## Ubiquinol oxidase subunit 2 (cyoA), Pseudomonas putida

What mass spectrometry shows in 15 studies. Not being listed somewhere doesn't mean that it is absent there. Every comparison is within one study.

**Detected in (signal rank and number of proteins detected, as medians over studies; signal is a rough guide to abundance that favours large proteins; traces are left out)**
- cultured cells | rank 390 of 2000 (14 studies, middle half 300 to 480)

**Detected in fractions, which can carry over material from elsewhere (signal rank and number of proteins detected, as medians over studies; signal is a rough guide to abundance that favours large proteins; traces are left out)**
- cultured cells, membranes | rank 690 of 2400 (1 study)

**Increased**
- membrane-enriched fraction of cultured Pseudomonas putida BIRD-1 ΔaepXVW mutant cells | 2-aminoethylphosphonate as sole phosphorus source vs low phosphate | 2.9x (n=3)
- engineered Pseudomonas putida KT2440 strain 2162 cells | gacA deletion vs parent strain | 2x (n=4)
- engineered Pseudomonas putida KT2440 strain grown in M9 minimal medium | L-malate added to D-alanine vs D-alanine alone | 1.8x (n=3)
- Pseudomonas putida KT2440 wild-type strain cultures | acetate vs glucose as carbon source | 1.6x (n=3)
- Pseudomonas putida KT2440 wild-type strain cultures | glucose with acetate vs glucose alone | 2x (n=3)
- cells of engineered Pseudomonas putida KT2440 strains | high sugar mixture vs glucose minimal medium, evolved strain LSM1 | 1.6x (n=4)
- rhamnolipid-producing Pseudomonas putida JAG1 (KT2440 derivative) cells grown in M9 mineral medium | acetate vs glucose as sole carbon source | 2.2x (n=5)

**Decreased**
- Pseudomonas putida KT2440 wild-type cells carrying plasmid pTE518 | 0.5 g/L isoprenol vs glucose | 1.8x (n=2)
- Pseudomonas putida KT2440 wild-type cells carrying plasmid pTE518 | 1 g/L isoprenol vs glucose | 2.7x (n=2)
- Pseudomonas putida KT2440 wild-type cells carrying plasmid pTE518 | 2 g/L isoprenol vs glucose | 2.3x (n=2)
- Pseudomonas putida KT2440 isoprenol-producing CRISPRi strains | CRISPRi of PP_0812, PP_0815 vs control strain | 2.9x (n=3)
- Pseudomonas putida KT2440 isoprenol-producing CRISPRi strains | CRISPRi of PP_0812, PP_1769 vs control strain | 3.2x (n=3)
- Pseudomonas putida KT2440 isoprenol-producing CRISPRi strains | CRISPRi of PP_0813, PP_0814, PP_1769 vs control strain | 14x (n=3)
- Pseudomonas putida KT2440 isoprenol-producing CRISPRi strains | CRISPRi of PP_0813, PP_0815, PP_1317 vs control strain | 2.1x (n=3)
- Pseudomonas putida KT2440 CRISPRi strains engineered for isoprenol production | CRISPRi PP_0368+PP_0528+PP_0812 vs control strain | 20x (n=3)
- Pseudomonas putida KT2440 CRISPRi strains engineered for isoprenol production | CRISPRi PP_0368+PP_0751+PP_0812+PP_0815 vs control strain | 7x (n=3)
- Pseudomonas putida KT2440 CRISPRi strains engineered for isoprenol production | CRISPRi PP_0368+PP_0751+PP_0812 vs control strain | 28x (n=3)
- Pseudomonas putida KT2440 CRISPRi strains engineered for isoprenol production | CRISPRi PP_0368+PP_0751+PP_0813 vs control strain | 6.5x (n=3); this study has 15 more such comparisons